## cotF (Spore coat protein F), Bacillus subtilis

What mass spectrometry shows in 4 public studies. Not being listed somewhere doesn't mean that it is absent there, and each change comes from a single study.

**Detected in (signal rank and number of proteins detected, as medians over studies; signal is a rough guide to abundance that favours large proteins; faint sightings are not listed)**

  spores: no. 140 of 1500 (2 studies, 2 to 270)
  spores and germinating cells: no. 220 of 1500 (1 study)

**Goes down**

  pellicle biofilm of Bacillus subtilis NCIB 3610 | 20 h vs 8 h of biofilm growth | 1.5-fold (n=3)